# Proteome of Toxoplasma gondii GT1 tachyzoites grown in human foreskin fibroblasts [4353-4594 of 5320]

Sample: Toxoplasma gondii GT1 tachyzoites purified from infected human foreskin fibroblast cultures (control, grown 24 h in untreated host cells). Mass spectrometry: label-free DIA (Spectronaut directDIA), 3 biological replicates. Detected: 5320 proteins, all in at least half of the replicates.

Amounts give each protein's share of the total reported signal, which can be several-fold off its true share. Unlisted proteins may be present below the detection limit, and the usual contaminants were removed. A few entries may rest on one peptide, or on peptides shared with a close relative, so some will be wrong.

4353. TGGT1_277860 hypothetical protein [transcript=TGGT1_277860-t26_1] | 3.1 ppm
4354. TGGT1_278070 Toxoplasma gondii family A protein [transcript=TGGT1_278070-t26_1] | 3.1 ppm
4355. TGGT1_214480 replication factor a protein 3 protein [transcript=TGGT1_214480-t26_1] | 3.1 ppm
4356. TGGT1_261790 hypothetical protein [transcript=TGGT1_261790-t26_1] | 3.1 ppm
4357. TGGT1_280510 Dpy-30 motif protein [transcript=TGGT1_280510-t26_1] | 3.1 ppm
4358. TGGT1_258680 TATA-box binding protein TBP2 [transcript=TGGT1_258680-t26_1] | 3.1 ppm
4359. TGGT1_233200 ubiquitin related modifier protein [transcript=TGGT1_233200-t26_1] | 3.1 ppm
4360. TGGT1_216250 RecF/RecN/SMC N terminal domain-containing protein [transcript=TGGT1_216250-t26_1] | 3.1 ppm
4361. TGGT1_320070 CDK-activating kinase assembly factor MAT1 protein [transcript=TGGT1_320070-t26_1] | 3.1 ppm
4362. TGGT1_297110 kinesin motor domain-containing protein [transcript=TGGT1_297110-t26_1] | 3.1 ppm
4363. TGGT1_284570 hypothetical protein [transcript=TGGT1_284570-t26_1] | 3.1 ppm
4364. TGGT1_273770 hypothetical protein [transcript=TGGT1_273770-t26_1] | 3.1 ppm
4365. TGGT1_228110 hypothetical protein [transcript=TGGT1_228110-t26_1] | 3 ppm
4366. TGGT1_204040 hypothetical protein [transcript=TGGT1_204040-t26_1] | 3 ppm
4367. TGGT1_292000 hypothetical protein [transcript=TGGT1_292000-t26_1] | 3 ppm
4368. TGGT1_230840 hypothetical protein [transcript=TGGT1_230840-t26_1] | 3 ppm
4369. TGGT1_224570 hypothetical protein [transcript=TGGT1_224570-t26_1] | 3 ppm
4370. TGGT1_307990 arrestin (or s-antigen), n-terminal domain-containing protein [transcript=TGGT1_307990-t26_1] | 3 ppm
4371. TGGT1_208718 putative protein tyrosine phosphatase type IVA A [transcript=TGGT1_208718-t26_1] | 3 ppm
4372. TGGT1_254530 hypothetical protein [transcript=TGGT1_254530-t26_1] | 3 ppm
4373. TGGT1_265280 hypothetical protein [transcript=TGGT1_265280-t26_1] | 3 ppm
4374. TGGT1_202800 putative cytochrome c oxidase assembly protein COX11 [transcript=TGGT1_202800-t26_1] | 3 ppm
4375. TGGT1_239885 hypothetical protein [transcript=TGGT1_239885-t26_1] | 3 ppm
4376. TGGT1_312370 RNA pseudouridine synthase superfamily protein [transcript=TGGT1_312370-t26_1] | 3 ppm
4377. TGGT1_258720 putative Ubiquitin family protein [transcript=TGGT1_258720-t26_1] | 3 ppm
4378. TGGT1_244050 hypothetical protein [transcript=TGGT1_244050-t26_1] | 3 ppm
4379. TGGT1_306350 variable surface lipoprotein [transcript=TGGT1_306350-t26_1] | 3 ppm
4380. TGGT1_257800 polynucleotide adenylyltransferase [transcript=TGGT1_257800-t26_1] | 3 ppm
4381. TGGT1_263140 SWI2/SNF2-containing protein RAD26 [transcript=TGGT1_263140-t26_1] | 3 ppm
4382. TGGT1_225350 hypothetical protein [transcript=TGGT1_225350-t26_1] | 2.9 ppm
4383. TGGT1_276190 hypothetical protein [transcript=TGGT1_276190-t26_1] | 2.9 ppm
4384. TGGT1_289200 RAP domain-containing protein [transcript=TGGT1_289200-t26_1] | 2.9 ppm
4385. TGGT1_263570 hypothetical protein [transcript=TGGT1_263570-t26_1] | 2.9 ppm
4386. TGGT1_224820 hypothetical protein [transcript=TGGT1_224820-t26_1] | 2.9 ppm
4387. TGGT1_284040 hypothetical protein [transcript=TGGT1_284040-t26_1] | 2.9 ppm
4388. TGGT1_266410 hypothetical protein [transcript=TGGT1_266410-t26_1] | 2.9 ppm
4389. TGGT1_266920 3'5'-cyclic nucleotide phosphodiesterase domain-containing protein [transcript=TGGT1_266920-t26_1] | 2.9 ppm
4390. TGGT1_312560 hypothetical protein [transcript=TGGT1_312560-t26_1] | 2.9 ppm
4391. TGGT1_366970 HECT-domain (ubiquitin-transferase) domain protein [transcript=TGGT1_366970-t26_1] | 2.9 ppm
4392. TGGT1_223660 putative 50S ribosomal protein L4 [transcript=TGGT1_223660-t26_1] | 2.9 ppm
4393. TGGT1_236000 putative ferredoxin [transcript=TGGT1_236000-t26_1] | 2.9 ppm
4394. TGGT1_260030 atypical MEK-related kinase (incomplete catalytic triad) [transcript=TGGT1_260030-t26_1] | 2.9 ppm
4395. TGGT1_215920 hypothetical protein [transcript=TGGT1_215920-t26_1] | 2.9 ppm
4396. TGGT1_238870 hypothetical protein [transcript=TGGT1_238870-t26_1] | 2.9 ppm
4397. TGGT1_314422 rhodanese family domain-containing protein [transcript=TGGT1_314422-t26_1] | 2.9 ppm
4398. TGGT1_254080 metal cation transporter, ZIP family protein [transcript=TGGT1_254080-t26_1] | 2.9 ppm
4399. TGGT1_268176 hypothetical protein [transcript=TGGT1_268176-t26_1] | 2.9 ppm
4400. TGGT1_288540 nucleoside transporter protein [transcript=TGGT1_288540-t26_1] | 2.9 ppm
4401. TGGT1_226080B polyA polymerase [transcript=TGGT1_226080B-t26_1] | 2.9 ppm
4402. TGGT1_248790 hypothetical protein [transcript=TGGT1_248790-t26_1] | 2.9 ppm
4403. TGGT1_242080 hypothetical protein [transcript=TGGT1_242080-t26_1] | 2.9 ppm
4404. TGGT1_305250 hypothetical protein [transcript=TGGT1_305250-t26_1] | 2.9 ppm
4405. TGGT1_211330 methionine aminopeptidase [transcript=TGGT1_211330-t26_1] | 2.9 ppm
4406. TGGT1_225130 hypothetical protein [transcript=TGGT1_225130-t26_1] | 2.9 ppm
4407. TGGT1_299900 hypothetical protein [transcript=TGGT1_299900-t26_1] | 2.9 ppm
4408. TGGT1_266900 cyclin, N-terminal domain-containing protein [transcript=TGGT1_266900-t26_1] | 2.9 ppm
4409. TGGT1_224830 hypothetical protein [transcript=TGGT1_224830-t26_1] | 2.8 ppm
4410. TGGT1_200385 Myb family DNA-binding domain-containing protein [transcript=TGGT1_200385-t26_1] | 2.8 ppm
4411. TGGT1_308930 putative 50S ribosomal protein L33 [transcript=TGGT1_308930-t26_1] | 2.8 ppm
4412. TGGT1_213069 hypothetical protein [transcript=TGGT1_213069-t26_1] | 2.8 ppm
4413. TGGT1_289615 hypothetical protein [transcript=TGGT1_289615-t26_1] | 2.8 ppm
4414. TGGT1_290225 hypothetical protein [transcript=TGGT1_290225-t26_1] | 2.8 ppm
4415. TGGT1_216040 putative 30S ribosomal protein S15 [transcript=TGGT1_216040-t26_1] | 2.8 ppm
4416. TGGT1_254110 tryptophanyl-tRNA synthetase (TrpRS1) [transcript=TGGT1_254110-t26_1] | 2.8 ppm
4417. TGGT1_293790 hypothetical protein [transcript=TGGT1_293790-t26_1] | 2.8 ppm
4418. TGGT1_224935 hypothetical protein [transcript=TGGT1_224935-t26_1] | 2.8 ppm
4419. TGGT1_283900 ATPase, AAA family protein [transcript=TGGT1_283900-t26_1] | 2.8 ppm
4420. TGGT1_246000 large subunit ribosomal protein IMG2 [transcript=TGGT1_246000-t26_1] | 2.8 ppm
4421. TGGT1_289760 hypothetical protein [transcript=TGGT1_289760-t26_1] | 2.8 ppm
4422. TGGT1_306440 hypothetical protein [transcript=TGGT1_306440-t26_1] | 2.8 ppm
4423. TGGT1_307760 Tubulin-tyrosine ligase family protein [transcript=TGGT1_307760-t26_1] | 2.8 ppm
4424. TGGT1_263110 hypothetical protein [transcript=TGGT1_263110-t26_1] | 2.8 ppm
4425. TGGT1_227310 hypothetical protein [transcript=TGGT1_227310-t26_1] | 2.7 ppm
4426. TGGT1_309890 hypothetical protein [transcript=TGGT1_309890-t26_1] | 2.7 ppm
4427. TGGT1_203120 hypothetical protein [transcript=TGGT1_203120-t26_1] | 2.7 ppm
4428. TGGT1_285540 DNA-directed DNA polymerase [transcript=TGGT1_285540-t26_1] | 2.7 ppm
4429. TGGT1_210095 hypothetical protein [transcript=TGGT1_210095-t26_1] | 2.7 ppm
4430. TGGT1_263290 rhomboid protease ROM2 [transcript=TGGT1_263290-t26_1] | 2.7 ppm
4431. TGGT1_233860 DALR anticodon binding domain-containing protein [transcript=TGGT1_233860-t26_1] | 2.7 ppm
4432. TGGT1_268340 glycosyltransferase family 28 C-terminal domain-containing protein [transcript=TGGT1_268340-t26_1] | 2.7 ppm
4433. TGGT1_219180 acetyltransferase, GNAT family protein [transcript=TGGT1_219180-t26_1] | 2.7 ppm
4434. TGGT1_242810 hypothetical protein [transcript=TGGT1_242810-t26_1] | 2.7 ppm
4435. TGGT1_293460 ATP-dependent DNA ligase domain-containing protein [transcript=TGGT1_293460-t26_1] | 2.7 ppm
4436. TGGT1_288890 hypothetical protein [transcript=TGGT1_288890-t26_1] | 2.7 ppm
4437. TGGT1_315120 hypothetical protein [transcript=TGGT1_315120-t26_1] | 2.7 ppm
4438. TGGT1_237840 hypothetical protein [transcript=TGGT1_237840-t26_1] | 2.7 ppm
4439. TGGT1_255195 hypothetical protein [transcript=TGGT1_255195-t26_1] | 2.7 ppm
4440. TGGT1_218790 elongation factor G C-terminus domain-containing protein [transcript=TGGT1_218790-t26_1] | 2.7 ppm
4441. TGGT1_230050 putative 50S ribosomal protein L3 [transcript=TGGT1_230050-t26_1] | 2.7 ppm
4442. TGGT1_242010 glucose inhibited division protein A subfamily protein [transcript=TGGT1_242010-t26_1] | 2.7 ppm
4443. TGGT1_287260 hypothetical protein [transcript=TGGT1_287260-t26_1] | 2.6 ppm
4444. TGGT1_222440 hypothetical protein [transcript=TGGT1_222440-t26_1] | 2.6 ppm
4445. TGGT1_309020 PP-loop family protein [transcript=TGGT1_309020-t26_1] | 2.6 ppm
4446. TGGT1_281650 hypothetical protein [transcript=TGGT1_281650-t26_1] | 2.6 ppm
4447. TGGT1_216500 putative tRNA synthetase [transcript=TGGT1_216500-t26_1] | 2.6 ppm
4448. TGGT1_234580 ImpB/MucB/SamB family protein [transcript=TGGT1_234580-t26_1] | 2.6 ppm
4449. TGGT1_214130 hypothetical protein [transcript=TGGT1_214130-t26_1] | 2.6 ppm
4450. TGGT1_265542 protein phosphatase 2C domain-containing protein [transcript=TGGT1_265542-t26_1] | 2.6 ppm
4451. TGGT1_236820 hypothetical protein [transcript=TGGT1_236820-t26_1] | 2.6 ppm
4452. TGGT1_238000 peptidyl-prolyl isomerase [transcript=TGGT1_238000-t26_1] | 2.6 ppm
4453. TGGT1_280570 SAG-related sequence SRS35A [transcript=TGGT1_280570-t26_1] | 2.6 ppm
4454. TGGT1_213710 WD domain, G-beta repeat-containing protein [transcript=TGGT1_213710-t26_1] | 2.6 ppm
4455. TGGT1_215600 hypothetical protein [transcript=TGGT1_215600-t26_1] | 2.6 ppm
4456. TGGT1_312065 hypothetical protein [transcript=TGGT1_312065-t26_1] | 2.6 ppm
4457. TGGT1_289910 hypothetical protein [transcript=TGGT1_289910-t26_1] | 2.6 ppm
4458. TGGT1_230820 hypothetical protein [transcript=TGGT1_230820-t26_1] | 2.6 ppm
4459. TGGT1_236660 START domain-containing protein [transcript=TGGT1_236660-t26_1] | 2.6 ppm
4460. TGGT1_235960 hypothetical protein [transcript=TGGT1_235960-t26_1] | 2.5 ppm
4461. TGGT1_276100 hypothetical protein [transcript=TGGT1_276100-t26_1] | 2.5 ppm
4462. TGGT1_270330 putative cell-cycle-associated protein kinase [transcript=TGGT1_270330-t26_1] | 2.5 ppm
4463. TGGT1_276910 endoplasmic reticulum lumen protein retaining receptor (ERD2 ) family protein [transcript=TGGT1_276910-t26_1] | 2.5 ppm
4464. TGGT1_216840 hypothetical protein [transcript=TGGT1_216840-t26_1] | 2.5 ppm
4465. TGGT1_313680 hypothetical protein [transcript=TGGT1_313680-t26_1] | 2.5 ppm
4466. TGGT1_278160 vesicle transport v-snare protein [transcript=TGGT1_278160-t26_1] | 2.5 ppm
4467. TGGT1_283590A NLI interacting factor family phosphatase [transcript=TGGT1_283590A-t26_1] | 2.5 ppm
4468. TGGT1_311320 hypothetical protein [transcript=TGGT1_311320-t26_1] | 2.5 ppm
4469. TGGT1_317705 enoyl-CoA hydratase/isomerase family protein [transcript=TGGT1_317705-t26_1] | 2.5 ppm
4470. TGGT1_223125 ubiquitin family protein [transcript=TGGT1_223125-t26_1] | 2.5 ppm
4471. TGGT1_314240 general transcription factor IIIC polypeptide 3 GTF3C3 [transcript=TGGT1_314240-t26_1] | 2.5 ppm
4472. TGGT1_266010 phosphatidylinositol 3- and 4-kinase [transcript=TGGT1_266010-t26_1] | 2.5 ppm
4473. TGGT1_257625 tetrahydrofolate dehydrogenase/cyclohydrolase, NAD(P)-binding domain-containing protein [transcript=TGGT1_257625-t26_1] | 2.5 ppm
4474. TGGT1_295400 hypothetical protein [transcript=TGGT1_295400-t26_1] | 2.4 ppm
4475. TGGT1_265270 hypothetical protein [transcript=TGGT1_265270-t26_1] | 2.4 ppm
4476. TGGT1_226370 dgat2l1-prov protein [transcript=TGGT1_226370-t26_1] | 2.4 ppm
4477. TGGT1_255330 hypothetical protein [transcript=TGGT1_255330-t26_1] | 2.4 ppm
4478. TGGT1_202720 RNB family domain-containing protein [transcript=TGGT1_202720-t26_1] | 2.4 ppm
4479. TGGT1_271145 hypothetical protein [transcript=TGGT1_271145-t26_1] | 2.4 ppm
4480. TGGT1_308810A rhoptry neck protein RON9 [transcript=TGGT1_308810A-t26_1] | 2.4 ppm
4481. TGGT1_203230 hypothetical protein [transcript=TGGT1_203230-t26_1] | 2.4 ppm
4482. TGGT1_273980 hypothetical protein [transcript=TGGT1_273980-t26_1] | 2.4 ppm
4483. TGGT1_211860 hypothetical protein [transcript=TGGT1_211860-t26_1] | 2.4 ppm
4484. TGGT1_235710 hypothetical protein [transcript=TGGT1_235710-t26_1] | 2.4 ppm
4485. TGGT1_286000 hypothetical protein [transcript=TGGT1_286000-t26_1] | 2.4 ppm
4486. TGGT1_314710 carrier superfamily protein [transcript=TGGT1_314710-t26_1] | 2.4 ppm
4487. TGGT1_266930 general transcription factor IIH polypeptide 3 GTF2H3 [transcript=TGGT1_266930-t26_1] | 2.4 ppm
4488. TGGT1_234370 SAG-related sequence SRS42 [transcript=TGGT1_234370-t26_1] | 2.4 ppm
4489. TGGT1_264730 hypothetical protein [transcript=TGGT1_264730-t26_1] | 2.4 ppm
4490. TGGT1_290190 hypothetical protein [transcript=TGGT1_290190-t26_1] | 2.4 ppm
4491. TGGT1_270920 rhoptry kinase family protein ROP32 [transcript=TGGT1_270920-t26_1] | 2.3 ppm
4492. TGGT1_221600 hypothetical protein [transcript=TGGT1_221600-t26_1] | 2.3 ppm
4493. TGGT1_307820 hypothetical protein [transcript=TGGT1_307820-t26_1] | 2.3 ppm
4494. TGGT1_251560 hypothetical protein [transcript=TGGT1_251560-t26_1] | 2.3 ppm
4495. TGGT1_270700 hypothetical protein [transcript=TGGT1_270700-t26_1] | 2.3 ppm
4496. TGGT1_260840 hypothetical protein [transcript=TGGT1_260840-t26_1] | 2.3 ppm
4497. TGGT1_215130 adaptor-related protein complex 3, sigma 2 subunit [transcript=TGGT1_215130-t26_1] | 2.3 ppm
4498. TGGT1_289700 hypothetical protein [transcript=TGGT1_289700-t26_1] | 2.3 ppm
4499. TGGT1_312340 hypothetical protein [transcript=TGGT1_312340-t26_1] | 2.3 ppm
4500. TGGT1_203460 hypothetical protein [transcript=TGGT1_203460-t26_1] | 2.3 ppm
4501. TGGT1_254820 hypothetical protein [transcript=TGGT1_254820-t26_1] | 2.3 ppm
4502. TGGT1_243750 tetratricopeptide repeat-containing protein [transcript=TGGT1_243750-t26_1] | 2.3 ppm
4503. TGGT1_305950 tetratricopeptide repeat-containing protein [transcript=TGGT1_305950-t26_1] | 2.3 ppm
4504. TGGT1_284530 hypothetical protein [transcript=TGGT1_284530-t26_1] | 2.3 ppm
4505. TGGT1_255940 hypothetical protein [transcript=TGGT1_255940-t26_1] | 2.3 ppm
4506. TGGT1_312360 hypothetical protein [transcript=TGGT1_312360-t26_1] | 2.3 ppm
4507. TGGT1_226290 hypothetical protein [transcript=TGGT1_226290-t26_1] | 2.3 ppm
4508. TGGT1_249215 hypothetical protein [transcript=TGGT1_249215-t26_1] | 2.3 ppm
4509. TGGT1_263170 hypothetical protein [transcript=TGGT1_263170-t26_1] | 2.3 ppm
4510. TGGT1_225980 hypothetical protein [transcript=TGGT1_225980-t26_1] | 2.2 ppm
4511. TGGT1_252400 HIT zinc finger protein [transcript=TGGT1_252400-t26_1] | 2.2 ppm
4512. TGGT1_297465 hypothetical protein [transcript=TGGT1_297465-t26_1] | 2.2 ppm
4513. TGGT1_262530 leucine rich repeat-containing protein [transcript=TGGT1_262530-t26_1] | 2.2 ppm
4514. TGGT1_294750 hypothetical protein [transcript=TGGT1_294750-t26_1] | 2.2 ppm
4515. TGGT1_289230 putative 50S ribosomal protein L12 [transcript=TGGT1_289230-t26_1] | 2.2 ppm
4516. TGGT1_263360 WD domain, G-beta repeat-containing protein [transcript=TGGT1_263360-t26_1] | 2.2 ppm
4517. TGGT1_267670 hypothetical protein [transcript=TGGT1_267670-t26_1] | 2.2 ppm
4518. TGGT1_204880 hypothetical protein [transcript=TGGT1_204880-t26_1] | 2.2 ppm
4519. TGGT1_359320 hypothetical protein [transcript=TGGT1_359320-t26_1] | 2.2 ppm
4520. TGGT1_246450 hypothetical protein [transcript=TGGT1_246450-t26_1] | 2.2 ppm
4521. TGGT1_228720 hypothetical protein [transcript=TGGT1_228720-t26_1] | 2.2 ppm
4522. TGGT1_222390 hypothetical protein [transcript=TGGT1_222390-t26_1] | 2.2 ppm
4523. TGGT1_232980 hypothetical protein [transcript=TGGT1_232980-t26_1] | 2.2 ppm
4524. TGGT1_281960 hypothetical protein [transcript=TGGT1_281960-t26_1] | 2.2 ppm
4525. TGGT1_208820 1-deoxy-D-xylulose-5-phosphate synthase [transcript=TGGT1_208820-t26_1] | 2.2 ppm
4526. TGGT1_232400 PAN domain-containing protein [transcript=TGGT1_232400-t26_1] | 2.2 ppm
4527. TGGT1_265820 Las1 family protein [transcript=TGGT1_265820-t26_1] | 2.2 ppm
4528. TGGT1_260000 hypothetical protein [transcript=TGGT1_260000-t26_1] | 2.2 ppm
4529. TGGT1_239080 carrier superfamily protein [transcript=TGGT1_239080-t26_1] | 2.2 ppm
4530. TGGT1_266366 BT1 family protein [transcript=TGGT1_266366-t26_1] | 2.2 ppm
4531. TGGT1_319695 hypothetical protein [transcript=TGGT1_319695-t26_1] | 2.2 ppm
4532. TGGT1_270890 hypothetical protein [transcript=TGGT1_270890-t26_1] | 2.2 ppm
4533. TGGT1_256880 protein kinase domain-containing protein [transcript=TGGT1_256880-t26_1] | 2.2 ppm
4534. TGGT1_254400 putative LSU ribosomal protein L2P [transcript=TGGT1_254400-t26_1] | 2.2 ppm
4535. TGGT1_207020 hypothetical protein [transcript=TGGT1_207020-t26_1] | 2.2 ppm
4536. TGGT1_201630A protein phosphatase 2C domain-containing protein [transcript=TGGT1_201630A-t26_1] | 2.1 ppm
4537. TGGT1_244590 katanin-like family protein [transcript=TGGT1_244590-t26_1] | 2.1 ppm
4538. TGGT1_229390 hypothetical protein [transcript=TGGT1_229390-t26_1] | 2.1 ppm
4539. TGGT1_216980 WDR8 protein isoform 3 family protein [transcript=TGGT1_216980-t26_1] | 2.1 ppm
4540. TGGT1_307770 fumble protein [transcript=TGGT1_307770-t26_1] | 2.1 ppm
4541. TGGT1_311140 hypothetical protein [transcript=TGGT1_311140-t26_1] | 2.1 ppm
4542. TGGT1_314730 ALG6, ALG8 glycosyltransferase family protein [transcript=TGGT1_314730-t26_1] | 2.1 ppm
4543. TGGT1_306280 mediator complex subunit MED7 [transcript=TGGT1_306280-t26_1] | 2.1 ppm
4544. TGGT1_214910 hypothetical protein [transcript=TGGT1_214910-t26_1] | 2.1 ppm
4545. TGGT1_270230 hypothetical protein [transcript=TGGT1_270230-t26_1] | 2.1 ppm
4546. TGGT1_211010 hypothetical protein [transcript=TGGT1_211010-t26_1] | 2.1 ppm
4547. TGGT1_299168 ATPase, AAA family protein [transcript=TGGT1_299168-t26_1] | 2.1 ppm
4548. TGGT1_215370 hypothetical protein [transcript=TGGT1_215370-t26_1] | 2.1 ppm
4549. TGGT1_227150 putative glutaredoxin [transcript=TGGT1_227150-t26_1] | 2.1 ppm
4550. TGGT1_288900 Yos1 family protein [transcript=TGGT1_288900-t26_1] | 2.1 ppm
4551. TGGT1_306260 hypothetical protein [transcript=TGGT1_306260-t26_1] | 2.1 ppm
4552. TGGT1_200330 hypothetical protein [transcript=TGGT1_200330-t26_1] | 2.1 ppm
4553. TGGT1_247710 casein kinase I [transcript=TGGT1_247710-t26_1] | 2.1 ppm
4554. TGGT1_217688 hypothetical protein [transcript=TGGT1_217688-t26_1] | 2.1 ppm
4555. TGGT1_267855 hypothetical protein [transcript=TGGT1_267855-t26_1] | 2.1 ppm
4556. TGGT1_247648 Sybindin family protein [transcript=TGGT1_247648-t26_1] | 2.1 ppm
4557. TGGT1_248150 hypothetical protein [transcript=TGGT1_248150-t26_1] | 2.1 ppm
4558. TGGT1_261620 hypothetical protein [transcript=TGGT1_261620-t26_1] | 2.1 ppm
4559. TGGT1_207040 hypothetical protein [transcript=TGGT1_207040-t26_1] | 2 ppm
4560. TGGT1_273630 DnaJ domain-containing protein [transcript=TGGT1_273630-t26_1] | 2 ppm
4561. TGGT1_259130 4-hydroxybenzoate polyprenyl transferase [transcript=TGGT1_259130-t26_1] | 2 ppm
4562. TGGT1_246620 G10 family protein [transcript=TGGT1_246620-t26_1] | 2 ppm
4563. TGGT1_239087 hypothetical protein [transcript=TGGT1_239087-t26_1] | 2 ppm
4564. TGGT1_289740 hypothetical protein [transcript=TGGT1_289740-t26_1] | 2 ppm
4565. TGGT1_273790 hypothetical protein [transcript=TGGT1_273790-t26_1] | 2 ppm
4566. TGGT1_294830 methyltransferase domain-containing protein [transcript=TGGT1_294830-t26_1] | 2 ppm
4567. TGGT1_257980 ribosome recycling factor protein [transcript=TGGT1_257980-t26_1] | 2 ppm
4568. TGGT1_262030 ALG6, ALG8 glycosyltransferase family protein [transcript=TGGT1_262030-t26_1] | 2 ppm
4569. TGGT1_240300 zinc finger domain, LSD1 subclass domain-containing protein [transcript=TGGT1_240300-t26_1] | 2 ppm
4570. TGGT1_275360 SAG-related sequence SRS47B [transcript=TGGT1_275360-t26_1] | 2 ppm
4571. TGGT1_248140 hypothetical protein [transcript=TGGT1_248140-t26_1] | 2 ppm
4572. TGGT1_272650 3'5'-cyclic nucleotide phosphodiesterase domain-containing protein [transcript=TGGT1_272650-t26_1] | 2 ppm
4573. TGGT1_223685 hypothetical protein [transcript=TGGT1_223685-t26_1] | 2 ppm
4574. TGGT1_267270 putative divalent metal transporter [transcript=TGGT1_267270-t26_1] | 2 ppm
4575. TGGT1_216370 hypothetical protein [transcript=TGGT1_216370-t26_1] | 2 ppm
4576. TGGT1_254860 hypothetical protein [transcript=TGGT1_254860-t26_1] | 2 ppm
4577. TGGT1_238420 hypothetical protein [transcript=TGGT1_238420-t26_1] | 2 ppm
4578. TGGT1_268660 hypothetical protein [transcript=TGGT1_268660-t26_1] | 1.9 ppm
4579. TGGT1_261940 hydrolase, alpha/beta fold family protein [transcript=TGGT1_261940-t26_1] | 1.9 ppm
4580. TGGT1_230480 hypothetical protein [transcript=TGGT1_230480-t26_1] | 1.9 ppm
4581. TGGT1_255170 hypothetical protein [transcript=TGGT1_255170-t26_1] | 1.9 ppm
4582. TGGT1_229380 hypothetical protein [transcript=TGGT1_229380-t26_1] | 1.9 ppm
4583. TGGT1_319090 IgA-specific serine endopeptidase [transcript=TGGT1_319090-t26_1] | 1.9 ppm
4584. TGGT1_273780 SWI2/SNF2-containing protein [transcript=TGGT1_273780-t26_1] | 1.9 ppm
4585. TGGT1_233540 transporter, major facilitator family protein [transcript=TGGT1_233540-t26_1] | 1.9 ppm
4586. TGGT1_318420 putative 30S ribosomal protein S16 [transcript=TGGT1_318420-t26_1] | 1.9 ppm
4587. TGGT1_224760 SAG-related sequence SRS40E [transcript=TGGT1_224760-t26_1] | 1.9 ppm
4588. TGGT1_237240 hypothetical protein [transcript=TGGT1_237240-t26_1] | 1.9 ppm
4589. TGGT1_250910 hypothetical protein [transcript=TGGT1_250910-t26_1] | 1.9 ppm
4590. TGGT1_263310 putative step ii splicing factor [transcript=TGGT1_263310-t26_1] | 1.9 ppm
4591. TGGT1_259168 hypothetical protein [transcript=TGGT1_259168-t26_1] | 1.9 ppm
4592. TGGT1_244190 hypothetical protein [transcript=TGGT1_244190-t26_1] | 1.9 ppm
4593. TGGT1_273350 molybdopterin converting factor, subunit 2 protein [transcript=TGGT1_273350-t26_1] | 1.9 ppm
4594. TGGT1_237600 Armadillo/beta-catenin family repeat-containing protein [transcript=TGGT1_237600-t26_1] | 1.9 ppm